Title: alh-13, Probable delta-1-pyrroline-5-carboxylate synthase in Caenorhabditis elegans

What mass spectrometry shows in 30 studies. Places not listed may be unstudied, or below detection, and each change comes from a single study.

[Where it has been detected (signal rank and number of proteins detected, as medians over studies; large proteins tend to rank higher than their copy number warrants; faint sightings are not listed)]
- intestine	rank 300 of 2100 (1 study)
- larva	rank 390 of 3300 (1 study)
- whole animal	rank 580 of 4700 (4 studies, 480 to 720)
- young adult	rank 480 of 3000 (4 studies, 410 to 530)
- L4 larva	rank 570 of 3800 (2 studies, 490 to 650)
- adult worm	rank 480 of 2100 (1 study)
- whole organism	rank 770 of 4100 (6 studies, 370 to 1200)
- whole body	rank 910 of 5100 (8 studies, middle half 710 to 1300)
- dauer larva	rank 730 of 3100 (1 study)
- gravid adult	rank 1300 of 3400 (1 study)

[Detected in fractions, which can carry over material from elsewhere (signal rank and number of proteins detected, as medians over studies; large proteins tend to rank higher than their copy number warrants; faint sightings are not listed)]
- L4 larva, mitochondria	rank 520 of 5900 (1 study)
- whole animal, insoluble fraction	rank 480 of 3900 (1 study)
- whole-animal lysate, insoluble fraction	rank 540 of 2700 (1 study)
- whole-animal lysate, soluble fraction	rank 1000 of 4000 (1 study)

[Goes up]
- L3 larvae (exiting dauer) vs dauer larvae, in whole daf-2(e1370) mutant Caenorhabditis elegans larvae: 2.7× (n=3)
- vhl-1(ok161) mutant vs wild type, in young adult Caenorhabditis elegans worms: 1.6× (n=3)

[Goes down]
- adult day 5 vs adult day 1, in single whole adult Caenorhabditis elegans worms: 4.4× (n=11)
- day 6 vs day 0, wild type, in insoluble protein aggregates from Caenorhabditis elegans: 3.1× (n=3)
- day 5 vs day 1 of adulthood, wild type, in whole adult C. elegans worms: 2.6× (n=4)
- day 15 vs day 1 of adulthood, wild type, in whole adult C. elegans worms: 4.9× (n=4)
- tif-1A RNAi vs control RNAi at adult day 12, in whole adult Caenorhabditis elegans worms fed E. coli HT115: 1.5× (n=5)
- adult day 12 vs adult day 2, both control RNAi, in whole adult Caenorhabditis elegans worms fed E. coli HT115: 2.8× (n=5)
- 200 µg/mL silica nanoparticles vs water mock control, in whole 4-day-old adult Caenorhabditis elegans EG1285 unc-47p::GFP GABAergic reporter worms: 1.9× (n=6)

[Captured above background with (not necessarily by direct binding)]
- ENDU-2::EGFP pull-down vs control pull-down, in anti-GFP immunoprecipitates from Caenorhabditis elegans animals: 4.8× (n=2)

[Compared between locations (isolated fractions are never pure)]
- gonad vs intestine, single-worm tissue, in Caenorhabditis elegans: 120× lower (n=6)
- gonad vs intestine, in Caenorhabditis elegans: quantified only in intestine (n=3)